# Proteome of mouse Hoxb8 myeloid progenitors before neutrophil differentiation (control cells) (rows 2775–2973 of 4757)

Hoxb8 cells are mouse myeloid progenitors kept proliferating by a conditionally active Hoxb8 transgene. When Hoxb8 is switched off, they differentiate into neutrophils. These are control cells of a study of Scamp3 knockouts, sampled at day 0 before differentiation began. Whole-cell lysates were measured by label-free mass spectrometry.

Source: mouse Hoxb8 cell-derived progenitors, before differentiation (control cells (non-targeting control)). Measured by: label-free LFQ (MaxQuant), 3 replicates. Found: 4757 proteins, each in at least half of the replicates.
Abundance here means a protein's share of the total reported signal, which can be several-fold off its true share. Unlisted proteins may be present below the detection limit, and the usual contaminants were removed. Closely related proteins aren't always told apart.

symbol	accession	description	share (ppm)	found in
Chtf18	Q8BIW9	Chromosome transmission fidelity protein 18 homolog	42	3/3
Txnrd2	Q9JLT4	Thioredoxin reductase 2, mitochondrial	42	3/3
Eloa	Q8CB77	Elongin-A	42	3/3
Dhx16	G3X8X0	Pre-mRNA-splicing factor ATP-dependent RNA helicase DHX16	42	3/3
Psd4	Q8BLR5	PH and SEC7 domain-containing protein 4	42	3/3
P4ha1	Q60715	Prolyl 4-hydroxylase subunit alpha-1	42	3/3
Supt6h	Q62383	Transcription elongation factor SPT6	42	3/3
Pola2	P33611	DNA polymerase alpha subunit B	42	3/3
Gnpda1	O88958	Glucosamine-6-phosphate deaminase 1	42	3/3
Bud23	Q9CY21	18S rRNA (guanine-N(7))-methyltransferase	42	3/3
Gss	P51855	Glutathione synthetase	42	3/3
Smyd5	Q3TYX3	Protein-lysine N-trimethyltransferase SMYD5	42	3/3
Tm9sf2	P58021	Transmembrane 9 superfamily member 2	42	3/3
Phip	Q8VDD9	PH-interacting protein	42	3/3
Scaf11	E9PZM7	SR-related CTD-associated factor 11	42	3/3
Pfkm	P47857	ATP-dependent 6-phosphofructokinase, muscle type	42	3/3
Mak16	Q8BGS0	Protein MAK16 homolog	42	3/3
Wdr18	Q4VBE8	WD repeat-containing protein 18	42	3/3
Exoc1	Q8R3S6	Exocyst complex component 1	42	3/3
Bcl7a	Q9CXE2	B-cell CLL/lymphoma 7 protein family member A	42	3/3
Vmp1	Q99KU0	Vacuole membrane protein 1	42	3/3
Tmem87a	Q8BXN9	Transmembrane protein 87A	42	3/3
Htatsf1	Q8BGC0	17S U2 SnRNP complex component HTATSF1	42	3/3
Ppp1r18	Q8BQ30	Phostensin	42	3/3
Ptp4a2/Ptp4a1	O70274	Protein tyrosine phosphatase type IVA 2	42	3/3
Pbk	Q9JJ78	Lymphokine-activated killer T-cell-originated protein kinase	42	3/3
Nfya	P23708	Nuclear transcription factor Y subunit alpha	42	3/3
Mrpl33	Q9CQP0	Large ribosomal subunit protein bL33m	42	3/3
Ccnb1	P24860	G2/mitotic-specific cyclin-B1	42	3/3
Ylpm1	Q9R0I7	YLP motif-containing protein 1	42	3/3
Vac14	Q80WQ2	Protein VAC14 homolog	42	3/3
Leo1	Q5XJE5	RNA polymerase-associated protein LEO1	42	3/3
Cdc34	Q8CFI2	Ubiquitin-conjugating enzyme E2 R1	42	3/3
Nelfa	Q8BG30	Negative elongation factor A	42	3/3
Riox1	Q9JJF3	Ribosomal oxygenase 1	42	3/3
Ppp1r9b	Q6R891	Neurabin-2	42	3/3
Skic3	F8VPK0	Superkiller complex protein 3	41	3/3
Ctdp1	Q7TSG2	RNA polymerase II subunit A C-terminal domain phosphatase	41	3/3
Ddx52	Q8K301	Probable ATP-dependent RNA helicase DDX52	41	3/3
Nmd3	Q99L48	60S ribosomal export protein NMD3	41	3/3
Stat5b	P42232	Signal transducer and activator of transcription 5B	41	3/3
Cpt2	P52825	Carnitine O-palmitoyltransferase 2, mitochondrial	41	3/3
Wdfy4	E9Q2M9	WD repeat- and FYVE domain-containing protein 4	41	3/3
Ccnk	O88874	Cyclin-K	41	3/3
Pold3	Q9EQ28	DNA polymerase delta subunit 3	41	3/3
Tubb2b/Tubb2a	Q9CWF2	Tubulin beta-2B chain	41	3/3
Arhgap25	Q8BYW1	Rho GTPase-activating protein 25	41	3/3
Cwc22	Q8C5N3	Pre-mRNA-splicing factor CWC22 homolog	41	3/3
Itgal	P24063	Integrin alpha-L	41	3/3
Wdr26	Q8C6G8	WD repeat-containing protein 26	41	3/3
Tpm4	Q6IRU2	Tropomyosin alpha-4 chain	41	3/3
Nrm	Q8VC65	Nurim	41	3/3
Ehbp1l1	Q99MS7	EH domain-binding protein 1-like protein 1	41	3/3
Snf8	Q9CZ28	Vacuolar-sorting protein SNF8	41	3/3
Trp53rka	Q5U452	non-specific serine/threonine protein kinase	41	3/3
Timm29	Q8BGX2	Mitochondrial import inner membrane translocase subunit Tim29	41	3/3
Thoc7	Q7TMY4	THO complex subunit 7 homolog	41	3/3
Itsn2	Q9Z0R6	Intersectin-2	41	3/3
Bckdk	O55028	Branched-chain alpha-ketoacid dehydrogenase kinase	41	3/3
Ube2f	Q9CY34	NEDD8-conjugating enzyme UBE2F	41	3/3
Gda	Q9R111	Guanine deaminase	41	3/3
Map1s	Q8C052	Microtubule-associated protein 1S	41	3/3
Mia2	Q91ZV0	Melanoma inhibitory activity protein 2	41	3/3
Tom1	O88746	Target of Myb1 membrane trafficking protein	41	3/3
Prune1	Q8BIW1	Exopolyphosphatase PRUNE1	41	3/3
Pym1	Q8CHP5	Partner of Y14 and mago	41	3/3
Os9	Q8K2C7	Protein OS-9	41	3/3
Pip4k2b	Q80XI4	Phosphatidylinositol 5-phosphate 4-kinase type-2 beta	41	3/3
Myl12a	Q6ZWQ9	Myosin, light chain 12A, regulatory, non-sarcomeric	41	3/3
Rps6ka3	P18654	Ribosomal protein S6 kinase alpha-3	41	3/3
Wdfy1	E9Q4P1	WD repeat and FYVE domain-containing protein 1	41	3/3
Itpk1	Q8BYN3	Inositol-tetrakisphosphate 1-kinase	41	3/3
Soat1	Q61263	Sterol O-acyltransferase 1	41	3/3
Xpo4	Q9ESJ0	Exportin-4	40	3/3
Stk24	Q99KH8	Serine/threonine-protein kinase 24	40	3/3
Abcd1	P48410	ATP-binding cassette sub-family D member 1	40	3/3
Ncapg2	Q6DFV1	Condensin-2 complex subunit G2	40	3/3
Ndrg3	Q9QYF9	Protein NDRG3	40	3/3
Msmo1	Q9CRA4	Methylsterol monooxygenase 1	40	3/3
Cdc26	Q99JP4	Anaphase-promoting complex subunit CDC26	40	3/3
Agk	Q9ESW4	Acylglycerol kinase, mitochondrial	40	3/3
Efl1	Q8C0D5	Elongation factor-like GTPase 1	40	3/3
Polr2h	Q923G2	DNA-directed RNA polymerases I, II, and III subunit RPABC3	40	3/3
Anapc1	P53995	Anaphase-promoting complex subunit 1	40	3/3
Morc2a	Q69ZX6	ATPase MORC2A	40	3/3
Rps6ka5	Q8C050	Ribosomal protein S6 kinase alpha-5	40	3/3
Las1l	A2BE28	Ribosomal biogenesis protein LAS1L	40	3/3
Ddx49	Q4FZF3	Probable ATP-dependent RNA helicase DDX49	40	3/3
Ube2s	Q921J4	Ubiquitin-conjugating enzyme E2 S	40	3/3
Q3TQI7	Q3TQI7	Splicing factor C9orf78 homolog	40	3/3
Uxs1	Q91XL3	UDP-glucuronic acid decarboxylase 1	40	3/3
Cc2d1b	Q8BRN9	Coiled-coil and C2 domain-containing protein 1B	40	3/3
Dhrs1	Q99L04	Dehydrogenase/reductase SDR family member 1	40	3/3
Mrpl57	Q9CQF8	Large ribosomal subunit protein mL63	40	3/3
Setd7	Q8VHL1	Histone-lysine N-methyltransferase SETD7	40	3/3
Med20	Q9R0X0	Mediator of RNA polymerase II transcription subunit 20	40	3/3
Ddx24	Q9ESV0	ATP-dependent RNA helicase DDX24	40	3/3
Atrx	Q61687	Transcriptional regulator ATRX	40	3/3
Dnajc11	Q5U458	DnaJ homolog subfamily C member 11	40	3/3
Acad11	Q80XL6	Acyl-CoA dehydrogenase family member 11	40	3/3
Dimt1	Q9D0D4	Dimethyladenosine transferase	40	3/3
Fcn2	O70497	Ficolin-2	40	3/3
Bcat1	P24288	Branched-chain-amino-acid aminotransferase, cytosolic	40	3/3
Vps13c	Q8BX70	Intermembrane lipid transfer protein VPS13C	40	3/3
Jmjd6	Q9ERI5	Bifunctional arginine demethylase and lysyl-hydroxylase JMJD6	40	3/3
Traf3ip3	Q8C0G2	TRAF3-interacting JNK-activating modulator	40	3/3
Dcaf1	Q80TR8	DDB1- and CUL4-associated factor 1	40	3/3
Ccdc124	Q9D8X2	Coiled-coil domain-containing protein 124	40	3/3
Arhgap30	Q640N3	Rho GTPase-activating protein 30	40	3/3
Fxyd5	P97808	FXYD domain-containing ion transport regulator 5	40	3/3
Lrch4	Q921G6	Leucine-rich repeat and calponin homology domain-containing protein 4	40	3/3
Fcgr3	P08508	Low affinity immunoglobulin gamma Fc region receptor III	40	3/3
Arfgef2	A2A5R2	Brefeldin A-inhibited guanine nucleotide-exchange protein 2	40	3/3
Mrpl22	Q8BU88	Large ribosomal subunit protein uL22m	40	3/3
Dip2b	Q3UH60	Disco-interacting protein 2 homolog B	40	3/3
Med6	Q921D4	Mediator of RNA polymerase II transcription subunit 6	39	3/3
Brd7	O88665	Bromodomain-containing protein 7	39	3/3
Cers5	Q9D6K9	Ceramide synthase 5	39	3/3
RtcA	Q9D7H3	RNA 3'-terminal phosphate cyclase	39	3/3
Elp2	Q91WG4	Elongator complex protein 2	39	3/3
Mrpl11	Q9CQF0	Large ribosomal subunit protein uL11m	39	3/3
Ppfia1	B2RXW8	Ppfia1 protein	39	3/3
Irf3	P70671	Interferon regulatory factor 3	39	3/3
Rab3gap2	Q8BMG7	Rab3 GTPase-activating protein non-catalytic subunit	39	3/3
Dars2	Q8BIP0	Aspartate--tRNA ligase, mitochondrial	39	3/3
Rwdd4	Q9CPR1	RWD domain-containing protein 4	39	3/3
Foxk1	P42128	Forkhead box protein K1	39	3/3
Ralbp1	Q62172	RalA-binding protein 1	39	3/3
Hsdl1	Q8BTX9	Inactive hydroxysteroid dehydrogenase-like protein 1	39	3/3
Afg3l2	Q8JZQ2	Mitochondrial inner membrane m-AAA protease component AFG3L2	39	3/3
Pgam5	Q8BX10	Serine/threonine-protein phosphatase PGAM5, mitochondrial	39	3/3
Sppl2a	Q9JJF9	Signal peptide peptidase-like 2A	39	3/3
Arfip1	G5E8V9	Arfaptin-1	39	3/3
Coq9	Q8K1Z0	Ubiquinone biosynthesis protein COQ9, mitochondrial	39	3/3
Ech1	O35459	Delta(3,5)-Delta(2,4)-dienoyl-CoA isomerase, mitochondrial	39	3/3
Ppp2r5c	Q60996	Serine/threonine-protein phosphatase 2A 56 kDa regulatory subunit gamma isoform	39	3/3
Acadsb	Q9DBL1	Short/branched chain specific acyl-CoA dehydrogenase, mitochondrial	39	3/3
Mrps14	Q9CR88	Small ribosomal subunit protein uS14m	39	3/3
Becn1	O88597	Beclin-1	39	3/3
Ccnh	Q61458	Cyclin-H	39	3/3
Rbbp6	P97868	E3 ubiquitin-protein ligase RBBP6	39	3/3
Usp47	Q8BY87	Ubiquitin carboxyl-terminal hydrolase 47	39	3/3
Odr4	Q4PJX1	Protein odr-4 homolog	39	3/3
Nrf1	Q9WU00	Nuclear respiratory factor 1	39	3/3
Mccc1	Q99MR8	Methylcrotonoyl-CoA carboxylase subunit alpha, mitochondrial	39	3/3
Pcyox1	Q9CQF9	Prenylcysteine oxidase 1	39	3/3
Slc25a15	Q9WVD5	Mitochondrial ornithine transporter 1	39	2/3
Eefsec	Q9JHW4	Selenocysteine-specific elongation factor	38	3/3
Mrpl53	Q9D1H8	Large ribosomal subunit protein mL53	38	3/3
Acad8	Q9D7B6	Isobutyryl-CoA dehydrogenase, mitochondrial	38	3/3
Pglyrp1	O88593	Peptidoglycan recognition protein 1	38	3/3
Fryl	F8VQ05	FRY like transcription coactivator	38	3/3
Mrpl40	Q9Z2Q5	Large ribosomal subunit protein mL40	38	3/3
Pdxdc1	Q99K01	Pyridoxal-dependent decarboxylase domain-containing protein 1	38	3/3
Rap1gds1	E9Q912	Rap1 GTPase-GDP dissociation stimulator 1	38	3/3
Stk10	O55098	Serine/threonine-protein kinase 10	38	3/3
Msra	Q9D6Y7	Mitochondrial peptide methionine sulfoxide reductase	38	3/3
Gpc3	Q8CFZ4	Glypican-3	38	3/3
Sumf2	Q8BPG6	Inactive C-alpha-formylglycine-generating enzyme 2	38	3/3
Incenp	Q9WU62	Inner centromere protein	38	3/3
Med30	Q9CQI9	Mediator of RNA polymerase II transcription subunit 30	38	3/3
Eif4g3	Q80XI3	Eukaryotic translation initiation factor 4 gamma 3	38	3/3
Nle1	Q8VEJ4	Notchless protein homolog 1	38	3/3
Vwa5a	Q99KC8	von Willebrand factor A domain-containing protein 5A	38	3/3
Dock7	Q8R1A4	Dedicator of cytokinesis protein 7	38	3/3
Ncoa5	Q91W39	Nuclear receptor coactivator 5	38	3/3
Mcrip1	Q3UGS4	Mapk-regulated corepressor-interacting protein 1	38	3/3
Ptk7	Q8BKG3	Inactive tyrosine-protein kinase 7	38	3/3
Stx18	Q8VDS8	Syntaxin-18	38	3/3
Thoc6	Q5U4D9	THO complex subunit 6 homolog	38	3/3
Fhl3	Q9R059	Four and a half LIM domains protein 3	38	3/3
Apaf1	O88879	Apoptotic protease-activating factor 1	38	3/3
Ccdc47	Q9D024	PAT complex subunit CCDC47	38	3/3
Rad23a	P54726	UV excision repair protein RAD23 homolog A	38	3/3
Dcakd	Q8BHC4	Dephospho-CoA kinase domain-containing protein	38	3/3
Ptcd1	Q8C2E4	Pentatricopeptide repeat-containing protein 1, mitochondrial	38	3/3
Otud4	B2RRE7	OTU domain-containing protein 4	38	3/3
Pbrm1	Q8BSQ9	Protein polybromo-1	38	3/3
Lipa	Q9Z0M5	Lysosomal acid lipase/cholesteryl ester hydrolase	38	3/3
Hectd1	Q69ZR2	E3 ubiquitin-protein ligase HECTD1	38	3/3
Cdc16	Q8R349	Cell division cycle protein 16 homolog	38	3/3
Rbm19	Q8R3C6	Probable RNA-binding protein 19	38	3/3
Gmppa	Q922H4	Mannose-1-phosphate guanylyltransferase regulatory subunit alpha	38	3/3
Ttyh3	Q6P5F7	Protein tweety homolog 3	38	3/3
Tp53bp1	P70399	TP53-binding protein 1	38	3/3
Aup1	P70295	Lipid droplet-regulating VLDL assembly factor AUP1	38	3/3
Emilin1	Q99K41	EMILIN-1	37	3/3
Stx4	P70452	Syntaxin-4	37	3/3
Xrn1	P97789	5'-3' exoribonuclease 1	37	3/3
Mkln1	O89050	Muskelin	37	3/3
Ints5	Q8CHT3	Integrator complex subunit 5	37	3/3
Ergic2	Q9CR89	Endoplasmic reticulum-Golgi intermediate compartment protein 2	37	3/3
Rasal3	Q8C2K5	RAS protein activator like-3	37	3/3
Msi2	Q920Q6	RNA-binding protein Musashi homolog 2	37	3/3
Slc7a1	Q09143	High affinity cationic amino acid transporter 1	37	3/3
Fchsd2	Q3USJ8	F-BAR and double SH3 domains protein 2	37	3/3
Zwint	Q9CQU5	Outer kinetochore KNL1 complex subunit ZWINT	37	3/3
Stam2	O88811	Signal transducing adapter molecule 2	37	3/3
Cdkn2aip	Q8BI72	CDKN2A-interacting protein	37	3/3